## Liver proteome of mice with carbon tetrachloride-induced fibrosis versus vehicle controls (1 to 262 of 1577)

Male C57BL/6 mice were given carbon tetrachloride (CCl4) in olive oil twice weekly for four weeks, and controls were given olive oil alone. Cytochrome P450 2E1 in pericentral hepatocytes converts CCl4 into reactive radicals. This kills those cells, and repeated injury activates hepatic stellate cells, which lay down scar matrix. Whole livers were compared by isobaric-tag proteomics.

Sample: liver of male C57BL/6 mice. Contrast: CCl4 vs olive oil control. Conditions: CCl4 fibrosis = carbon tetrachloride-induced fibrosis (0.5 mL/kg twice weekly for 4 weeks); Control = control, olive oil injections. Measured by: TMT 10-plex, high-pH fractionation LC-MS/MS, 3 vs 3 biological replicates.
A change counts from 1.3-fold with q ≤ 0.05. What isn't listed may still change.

Of 7030 proteins tested, 833 were higher and 744 lower in “CCl4 fibrosis” than in “Control”.

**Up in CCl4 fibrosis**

| gene name | name | fold | replicates agreeing |
| --- | --- | --- | --- |
| S100g | Protein S100-G | 8.3x | 3/3 |
| Mt2 | Metallothionein-2 | 8.1x | 3/3 |
| Gpnmb | Transmembrane glycoprotein NMB | 7.5x | 3/3 |
| Spc24 | Kinetochore protein Spc24 | 7.5x | 3/3 |
| Acnat2 | Acyl-coenzyme A amino acid N-acyltransferase 2 | 7.1x | 3/3 |
| Golm1 | Golgi membrane protein 1 | 5.6x | 3/3 |
| Stmn1 | Stathmin | 5.5x | 3/3 |
| Pbk | Lymphokine-activated killer T-cell-originated protein kinase | 5.3x | 3/3 |
| Lgals3 | Galectin-3 | 5.2x | 3/3 |
| Mcm6 | DNA replication licensing factor MCM6 | 4.6x | 3/3 |
| Cd63 | CD63 antigen | 4.5x | 3/3 |
| Mcm3 | DNA replication licensing factor MCM3 | 4.3x | 3/3 |
| Ifi27l2b | Interferon alpha-inducible protein 27-like protein 2B | 4.3x | 3/3 |
| Mcm5 | DNA replication licensing factor MCM5 | 4.3x | 3/3 |
| Cyp2b10 | Cytochrome P450 2B10 | 4.2x | 3/3 |
| Mcm2 | DNA replication licensing factor MCM2 | 4.2x | 3/3 |
| Mmp12 | Macrophage metalloelastase | 4.1x | 3/3 |
| Fhl2 | Four and a half LIM domains protein 2 | 4.1x | 3/3 |
| Mcm7 | DNA replication licensing factor MCM7 | 4.1x | 3/3 |
| Top2a | DNA topoisomerase 2-alpha | 4x | 3/3 |
| Cdk1 | Cyclin-dependent kinase 1 | 3.9x | 3/3 |
| Clu | Clusterin | 3.9x | 3/3 |
| Ncam1 | Neural cell adhesion molecule 1 | 3.9x | 3/3 |
| Crtap | Cartilage-associated protein | 3.8x | 3/3 |
| Lig1 | DNA ligase 1 | 3.8x | 3/3 |
| Vtn | Vitronectin | 3.8x | 3/3 |
| Ccn1 | CCN family member 1 | 3.7x | 3/3 |
| Mcm4 | DNA replication licensing factor MCM4 | 3.7x | 3/3 |
| Fkbp10 | Peptidyl-prolyl cis-trans isomerase FKBP10 | 3.7x | 3/3 |
| Ly6d | Lymphocyte antigen 6D | 3.6x | 3/3 |
| Smc4 | Structural maintenance of chromosomes protein 4 | 3.6x | 3/3 |
| Abcd2 | ATP-binding cassette sub-family D member 2 | 3.6x | 3/3 |
| Mfge8 | Lactadherin | 3.5x | 3/3 |
| Ccnd1 | G1/S-specific cyclin-D1 | 3.5x | 3/3 |
| Serpinh1 | Serpin H1 | 3.5x | 3/3 |
| Soat1 | Sterol O-acyltransferase 1 | 3.5x | 3/3 |
| Il1rn | Interleukin-1 receptor antagonist protein | 3.5x | 3/3 |
| Serpina7 | Thyroxine-binding globulin | 3.5x | 3/3 |
| Igfbp1 | Insulin-like growth factor-binding protein 1 | 3.5x | 3/3 |
| Smc2 | Structural maintenance of chromosomes protein 2 | 3.4x | 3/3 |
| Apoa4 | Apolipoprotein A-IV | 3.4x | 3/3 |
| F13a1 | Coagulation factor XIII A chain | 3.4x | 3/3 |
| Rcn3 | Reticulocalbin-3 | 3.4x | 3/3 |
| Psat1 | Phosphoserine aminotransferase | 3.3x | 3/3 |
| Fblim1 | Filamin-binding LIM protein 1 | 3.3x | 3/3 |
| Cd14 | Monocyte differentiation antigen CD14 | 3.3x | 3/3 |
| Rrm2 | Ribonucleoside-diphosphate reductase subunit M2 | 3.3x | 3/3 |
| Gsta1 | Glutathione S-transferase A1 | 3.2x | 3/3 |
| Basp1 | Brain acid soluble protein 1 | 3.2x | 3/3 |
| Col15a1 | Collagen alpha-1(XV) chain | 3.2x | 3/3 |
| Gpx8 | Probable glutathione peroxidase 8 | 3.2x | 3/3 |
| Hspb1 | Heat shock protein beta-1 | 3.1x | 3/3 |
| Epx | Eosinophil peroxidase | 3.1x | 3/3 |
| Atf6 | Cyclic AMP-dependent transcription factor ATF-6 alpha | 3.1x | 3/3 |
| Col3a1 | Collagen alpha-1(III) chain | 3.1x | 3/3 |
| Retreg1 | Reticulophagy regulator 1 | 3x | 3/3 |
| Fbln2 | Fibulin-2 | 3x | 3/3 |
| Lpl | Lipoprotein lipase | 3x | 3/3 |
| Mthfd1l | Monofunctional C1-tetrahydrofolate synthase, mitochondrial | 3x | 3/3 |
| Prg2 | Bone marrow proteoglycan | 3x | 3/3 |
| Alox15 | Polyunsaturated fatty acid lipoxygenase ALOX15 | 3x | 3/3 |
| Ppic | Peptidyl-prolyl cis-trans isomerase C | 2.9x | 3/3 |
| Pcna | Proliferating cell nuclear antigen | 2.9x | 3/3 |
| Capn6 | Calpain-6 | 2.9x | 3/3 |
| Slc15a3 | Solute carrier family 15 member 3 | 2.9x | 3/3 |
| Hpgds | Hematopoietic prostaglandin D synthase | 2.9x | 3/3 |
| Tubb6 | Tubulin beta-6 chain | 2.9x | 3/3 |
| Spp2 | Secreted phosphoprotein 24 | 2.9x | 3/3 |
| Aldh1l2 | Mitochondrial 10-formyltetrahydrofolate dehydrogenase | 2.8x | 3/3 |
| Fen1 | Flap endonuclease 1 | 2.7x | 3/3 |
| Anxa1 | Annexin A1 | 2.7x | 3/3 |
| Hmgb2 | High mobility group protein B2 | 2.7x | 3/3 |
| Abhd2 | Monoacylglycerol lipase ABHD2 | 2.7x | 3/3 |
| Cyp39a1 | 24-hydroxycholesterol 7-alpha-hydroxylase | 2.7x | 3/3 |
| Mrc2 | C-type mannose receptor 2 | 2.7x | 3/3 |
| Tnfrsf12a | Tumor necrosis factor receptor superfamily member 12A | 2.7x | 3/3 |
| Sh3pxd2b | SH3 and PX domain-containing protein 2B | 2.7x | 3/3 |
| Cyp4a14 | Cytochrome P450 4A14 | 2.7x | 3/3 |
| Tagln2 | Transgelin-2 | 2.6x | 3/3 |
| P3h1 | Prolyl 3-hydroxylase 1 | 2.6x | 3/3 |
| Sqstm1 | Sequestosome-1 | 2.6x | 3/3 |
| Fkbp7 | Peptidyl-prolyl cis-trans isomerase FKBP7 | 2.6x | 3/3 |
| Capg | Macrophage-capping protein | 2.6x | 3/3 |
| Pcolce | Procollagen C-endopeptidase enhancer 1 | 2.6x | 3/3 |
| Ckb | Creatine kinase B-type | 2.6x | 3/3 |
| Fn1 | Fibronectin | 2.6x | 3/3 |
| Tyrobp | TYRO protein tyrosine kinase-binding protein | 2.5x | 3/3 |
| Ca13 | Carbonic anhydrase 13 | 2.5x | 3/3 |
| Slc7a8 | Large neutral amino acids transporter small subunit 2 | 2.5x | 3/3 |
| Ear2 | Eosinophil cationic protein 2 | 2.5x | 3/3 |
| Mad2l1 | Mitotic spindle assembly checkpoint protein MAD2A | 2.4x | 3/3 |
| Odf2 | Outer dense fiber protein 2 | 2.4x | 3/3 |
| Acot2 | Acyl-coenzyme A thioesterase 2, mitochondrial | 2.4x | 3/3 |
| Cyp2b19 | Cytochrome P450 2B19 | 2.4x | 3/3 |
| Flna | Filamin-A | 2.4x | 3/3 |
| Gpat3 | Glycerol-3-phosphate acyltransferase 3 | 2.4x | 3/3 |
| Lamb1 | Laminin subunit beta-1 | 2.4x | 3/3 |
| Lama2 | Laminin subunit alpha-2 | 2.3x | 3/3 |
| Alox5ap | Arachidonate 5-lipoxygenase-activating protein | 2.3x | 3/3 |
| Cenpc | Centromere protein C | 2.3x | 3/3 |
| Gfpt2 | Glutamine--fructose-6-phosphate aminotransferase [isomerizing] 2 | 2.3x | 3/3 |
| H1-5 | Histone H1.5 | 2.3x | 3/3 |
| Myof | Myoferlin | 2.3x | 3/3 |
| Ccdc102a | Coiled-coil domain-containing protein 102A | 2.3x | 3/3 |
| Nes | Nestin | 2.3x | 3/3 |
| Ckap4 | Cytoskeleton-associated protein 4 | 2.3x | 3/3 |
| Retnlg | Resistin-like gamma | 2.3x | 3/3 |
| Serpinb8 | Serpin B8 | 2.3x | 3/3 |
| Tgfb1i1 | Transforming growth factor beta-1-induced transcript 1 protein | 2.3x | 3/3 |
| Col12a1 | Collagen alpha-1(XII) chain | 2.3x | 3/3 |
| Hid1 | Protein HID1 | 2.3x | 3/3 |
| Prg4 | Proteoglycan 4 | 2.3x | 3/3 |
| Ctsl | Procathepsin L | 2.2x | 3/3 |
| Crip1 | Cysteine-rich protein 1 | 2.2x | 3/3 |
| Tpm4 | Tropomyosin alpha-4 chain | 2.2x | 3/3 |
| S100a4 | Protein S100-A4 | 2.2x | 3/3 |
| Cd200r1 | Cell surface glycoprotein CD200 receptor 1 | 2.2x | 3/3 |
| Itgam | Integrin alpha-M | 2.2x | 3/3 |
| Col14a1 | Collagen alpha-1(XIV) chain | 2.2x | 3/3 |
| Myadm | Myeloid-associated differentiation marker | 2.2x | 3/3 |
| Aldh18a1 | Delta-1-pyrroline-5-carboxylate synthase | 2.2x | 3/3 |
| Pkm | Pyruvate kinase PKM | 2.2x | 3/3 |
| Cers6 | Ceramide synthase 6 | 2.2x | 3/3 |
| H1-1 | Histone H1.1 | 2.2x | 3/3 |
| Selenoh | Selenoprotein H | 2.2x | 3/3 |
| Cyp2c55 | Cytochrome P450 2C55 | 2.2x | 3/3 |
| Pola1 | DNA polymerase alpha catalytic subunit | 2.2x | 3/3 |
| Gpx7 | Glutathione peroxidase 7 | 2.2x | 3/3 |
| Nexn | Nexilin | 2.2x | 3/3 |
| Igfbp7 | Insulin-like growth factor-binding protein 7 | 2.2x | 3/3 |
| Sirpa | Tyrosine-protein phosphatase non-receptor type substrate 1 | 2.2x | 3/3 |

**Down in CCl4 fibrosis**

| symbol | protein | fold | replicates agreeing |
| --- | --- | --- | --- |
| Hsd3b5 | NADPH-dependent 3-keto-steroid reductase Hsd3b5 | 14x | 3/3 |
| Mup2 | Major urinary protein 2 | 14x | 3/3 |
| Glul | Glutamine synthetase | 13x | 3/3 |
| Mup17 | Major urinary protein 17 | 10x | 3/3 |
| Slco1a1 | Solute carrier organic anion transporter family member 1A1 | 7.5x | 3/3 |
| Lhpp | Phospholysine phosphohistidine inorganic pyrophosphate phosphatase | 7x | 3/3 |
| Cyp7b1 | Cytochrome P450 7B1 | 6.6x | 3/3 |
| Cyp4a12a | Cytochrome P450 4A12A | 6.6x | 3/3 |
| Oat | Ornithine aminotransferase, mitochondrial | 5.9x | 3/3 |
| Bltp1 | Bridge-like lipid transfer protein family member 1 | 5.5x | 3/3 |
| Slc1a2 | Excitatory amino acid transporter 2 | 5.4x | 3/3 |
| Cyp2c37 | Cytochrome P450 2C37 | 4.9x | 3/3 |
| Cyp8b1 | 7-alpha-hydroxycholest-4-en-3-one 12-alpha-hydroxylase | 4.5x | 3/3 |
| Selenbp2 | Selenium-binding protein 2 | 4.4x | 3/3 |
| Cyp2e1 | Cytochrome P450 2E1 | 4x | 3/3 |
| Cyp2a5/Cyp2a4 | Cytochrome P450 2A5 | 4x | 3/3 |
| Srd5a1 | 3-oxo-5-alpha-steroid 4-dehydrogenase 1 | 3.9x | 3/3 |
| Jmjd8 | JmjC domain-containing protein 8 | 3.7x | 3/3 |
| Cyp2c54 | Cytochrome P450 2C54 | 3.6x | 3/3 |
| Nudt7 | Peroxisomal coenzyme A diphosphatase NUDT7 | 3.5x | 3/3 |
| Wdr89 | WD repeat-containing protein 89 | 3.3x | 3/3 |
| Mib2 | E3 ubiquitin-protein ligase MIB2 | 3.3x | 3/3 |
| Csrp3 | Cysteine and glycine-rich protein 3 | 3.1x | 3/3 |
| Cyp1a2 | Cytochrome P450 1A2 | 3x | 3/3 |
| Angptl6 | Angiopoietin-related protein 6 | 2.9x | 3/3 |
| Cyp2u1 | Cytochrome P450 2U1 | 2.9x | 3/3 |
| Cyp2f2 | Cytochrome P450 2F2 | 2.9x | 3/3 |
| Thrsp | Thyroid hormone-inducible hepatic protein | 2.9x | 3/3 |
| Gbp1 | Guanylate-binding protein 1 | 2.8x | 3/3 |
| Aox3 | Aldehyde oxidase 3 | 2.8x | 3/3 |
| Cyp2c50 | Cytochrome P450 2C50 | 2.7x | 3/3 |
| Mif | Macrophage migration inhibitory factor | 2.7x | 3/3 |
| Mup3 | Major urinary protein 3 | 2.7x | 3/3 |
| Ces2c | Acylcarnitine hydrolase | 2.6x | 3/3 |
| Csad | Cysteine sulfinic acid decarboxylase | 2.6x | 3/3 |
| Ca3 | Carbonic anhydrase 3 | 2.6x | 3/3 |
| Ces3a | Carboxylesterase 3A | 2.5x | 3/3 |
| Ces3b | Carboxylesterase 3B | 2.5x | 3/3 |
| Cyp2c29 | Cytochrome P450 2C29 | 2.5x | 3/3 |
| Cyp4v2 | Cytochrome P450 4V2 | 2.4x | 3/3 |
| Nat8f3 | N-acetyltransferase family 8 member 3 | 2.4x | 3/3 |
| Sugct | Succinyl-CoA:glutarate CoA-transferase | 2.4x | 3/3 |
| R3hcc1 | R3H and coiled-coil domain-containing protein 1 | 2.4x | 3/3 |
| Sytl5 | Synaptotagmin-like protein 5 | 2.3x | 3/3 |
| Gstp1 | Glutathione S-transferase P 1 | 2.3x | 3/3 |
| Keg1 | Glycine N-acyltransferase-like protein Keg1 | 2.3x | 3/3 |
| Cyp27a1 | Sterol 26-hydroxylase, mitochondrial | 2.3x | 3/3 |
| Prodh | Proline dehydrogenase 1, mitochondrial | 2.3x | 3/3 |
| Cyp2c40 | Cytochrome P450 2C40 | 2.3x | 3/3 |
| Mup20 | Major urinary protein 20 | 2.3x | 3/3 |
| Aadat | Kynurenine/alpha-aminoadipate aminotransferase, mitochondrial | 2.2x | 3/3 |
| Plbd1 | Phospholipase B-like 1 | 2.2x | 3/3 |
| Pex11a | Peroxisomal membrane protein 11A | 2.2x | 3/3 |
| Fn3k | Fructosamine-3-kinase | 2.2x | 3/3 |
| Fdx1 | Adrenodoxin, mitochondrial | 2.1x | 3/3 |
| Tlcd2 | TLC domain-containing protein 2 | 2.1x | 3/3 |
| Ntm | Neurotrimin | 2.1x | 3/3 |
| Rgn | Regucalcin | 2.1x | 3/3 |
| Ugt1a1 | UDP-glucuronosyltransferase 1A1 | 2.1x | 3/3 |
| Dhdh | Trans-1,2-dihydrobenzene-1,2-diol dehydrogenase | 2.1x | 3/3 |
| Serpina3k | Serine protease inhibitor A3K | 2x | 3/3 |
| Mpv17l | Mpv17-like protein | 2x | 3/3 |
| Ttc39c | Tetratricopeptide repeat protein 39C | 2x | 3/3 |
| Acsm2 | Acyl-coenzyme A synthetase ACSM2, mitochondrial | 2x | 3/3 |
| Slc22a27 | Solute carrier family 22 member 27 | 2x | 3/3 |
| Acsm1 | Acyl-coenzyme A synthetase ACSM1, mitochondrial | 2x | 3/3 |
| Gys2 | Glycogen [starch] synthase, liver | 2x | 3/3 |
| Slc22a7 | Solute carrier family 22 member 7 | 2x | 3/3 |
| Ghdc | GH3 domain-containing protein | 2x | 3/3 |
| Gpcpd1 | Glycerophosphocholine phosphodiesterase GPCPD1 | 2x | 3/3 |
| Slc22a1 | Solute carrier family 22 member 1 | 2x | 3/3 |
| Macrod1 | ADP-ribose glycohydrolase MACROD1 | 2x | 3/3 |
| Sdhaf1 | Succinate dehydrogenase assembly factor 1, mitochondrial | 2x | 3/3 |
| G6pc1 | Glucose-6-phosphatase catalytic subunit 1 | 1.9x | 3/3 |
| Nat8f2 | N-acetyltransferase family 8 member 2 | 1.9x | 3/3 |
| Dio1 | Type I iodothyronine deiodinase | 1.9x | 3/3 |
| Glo1 | Lactoylglutathione lyase | 1.9x | 3/3 |
| Tmem19 | Transmembrane protein 19 | 1.9x | 3/3 |
| Mtnd1 | NADH-ubiquinone oxidoreductase chain 1 | 1.9x | 3/3 |
| Gm4952 | Glycine N-acyltransferase-like protein | 1.9x | 3/3 |
| Egfr | Epidermal growth factor receptor | 1.9x | 3/3 |
| Ugt2a3 | UDP-glucuronosyltransferase 2A3 | 1.9x | 3/3 |
| Slco1b2 | Solute carrier organic anion transporter family member 1B2 | 1.9x | 3/3 |
| Nt5e | 5'-nucleotidase | 1.9x | 3/3 |
| Aldh3a2 | Aldehyde dehydrogenase family 3 member A2 | 1.9x | 3/3 |
| Bbx | HMG box transcription factor BBX | 1.9x | 3/3 |
| Cyp4b1 | Cytochrome P450 4B1 | 1.9x | 3/3 |
| Ca5a | Carbonic anhydrase 5A, mitochondrial | 1.9x | 3/3 |
| Tm7sf2 | Delta(14)-sterol reductase TM7SF2 | 1.9x | 3/3 |
| Comt | Catechol O-methyltransferase | 1.8x | 3/3 |
| Cyp2j5 | Cytochrome P450 2J5 | 1.8x | 3/3 |
| Slc25a45 | Solute carrier family 25 member 45 | 1.8x | 3/3 |
| Ca14 | Carbonic anhydrase 14 | 1.8x | 3/3 |
| Phyh | Phytanoyl-CoA dioxygenase, peroxisomal | 1.8x | 3/3 |
| Ephx2 | Bifunctional epoxide hydrolase 2 | 1.8x | 3/3 |
| Ugt3a2 | UDP-glucuronosyltransferase 3A2 | 1.8x | 3/3 |
| Dmgdh | Dimethylglycine dehydrogenase, mitochondrial | 1.8x | 3/3 |
| Ido2 | Indoleamine 2,3-dioxygenase 2 | 1.8x | 3/3 |
| Dolk | Dolichol kinase | 1.8x | 3/3 |
| Hjurp | Holliday junction recognition protein | 1.8x | 3/3 |
| Klhdc7a | Kelch domain-containing protein 7A | 1.8x | 3/3 |
| Cyp2d10 | Cytochrome P450 2D10 | 1.8x | 3/3 |
| Cyp2d9 | Cytochrome P450 2D9 | 1.8x | 3/3 |
| Prdx6 | Peroxiredoxin-6 | 1.8x | 3/3 |
| Cd82 | CD82 antigen | 1.8x | 3/3 |
| Atp11c | Phospholipid-transporting ATPase 11C | 1.8x | 3/3 |
| Nat8f5 | Probable N-acetyltransferase family 8 member 5 | 1.8x | 3/3 |
| Acsm5 | Acyl-coenzyme A synthetase ACSM5, mitochondrial | 1.8x | 3/3 |
| Ptdss2 | Phosphatidylserine synthase 2 | 1.7x | 3/3 |
| Met | Hepatocyte growth factor receptor | 1.7x | 3/3 |
| Isoc2a | Isochorismatase domain-containing protein 2A | 1.7x | 3/3 |
| Tppp | Tubulin polymerization-promoting protein | 1.7x | 3/3 |
| Dcxr | L-xylulose reductase | 1.7x | 3/3 |
| Ugt3a1 | UDP-glucuronosyltransferase 3A1 | 1.7x | 3/3 |
| Nat8 | N-acetyltransferase 8 | 1.7x | 3/3 |
| Fras1 | Extracellular matrix organizing protein FRAS1 | 1.7x | 3/3 |
| Arpc1a | Actin-related protein 2/3 complex subunit 1A | 1.7x | 3/3 |
| Sephs2 | Selenide, water dikinase 2 | 1.7x | 3/3 |
| Gpx1 | Glutathione peroxidase 1 | 1.7x | 3/3 |
| Abhd14b | Putative protein-lysine deacylase ABHD14B | 1.7x | 3/3 |
| Ctsf | Cathepsin F | 1.7x | 3/3 |
| Tmem30a | Cell cycle control protein 50A | 1.7x | 3/3 |
| Pygl | Glycogen phosphorylase, liver form | 1.7x | 3/3 |
| Ddc | Aromatic-L-amino-acid decarboxylase | 1.7x | 3/3 |
| Tox4 | TOX high mobility group box family member 4 | 1.7x | 3/3 |
| Coq8a | Atypical kinase COQ8A, mitochondrial | 1.7x | 3/3 |
| Lmf1 | Lipase maturation factor 1 | 1.7x | 3/3 |
| Sardh | Sarcosine dehydrogenase, mitochondrial | 1.7x | 3/3 |
| Pth1r | Parathyroid hormone/parathyroid hormone-related peptide receptor | 1.7x | 3/3 |
| Nat8f1 | N-acetyltransferase 8F1 | 1.7x | 3/3 |
| Selenbp1 | Methanethiol oxidase | 1.7x | 3/3 |

The most reduced proteins are largely enzymes of pericentral hepatocytes, the cells CCl4 destroys, such as glutamine synthetase, ornithine aminotransferase, Cyp2e1, Cyp7b1 and Cyp1a2; major urinary proteins also fall. Increased proteins point to regeneration (MCM2–7, Top2a, Cdk1, Pbk), macrophage and injury markers (Gpnmb, galectin-3, CD63, Mmp12) and collagen synthesis (the collagen-modifying proteins Fkbp10 and Crtap, and collagen XIV). Part of the difference reflects a change in cell composition of the injured tissue.